## Zea mays LOC100282067 – Endonuclease 2

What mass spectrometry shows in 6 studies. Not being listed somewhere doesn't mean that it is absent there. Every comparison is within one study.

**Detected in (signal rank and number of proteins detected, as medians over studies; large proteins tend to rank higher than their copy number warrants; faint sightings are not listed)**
• root (Zea mays with Herbaspirillum seropedicae) | rank 190 of 1000 (1 study)
• root | rank 760 of 1600 (4 studies, 230 to 3100)

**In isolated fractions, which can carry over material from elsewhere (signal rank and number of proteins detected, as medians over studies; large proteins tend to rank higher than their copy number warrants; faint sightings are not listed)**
• root apoplast, apoplastic fluid | rank 210 of 1200 (1 study)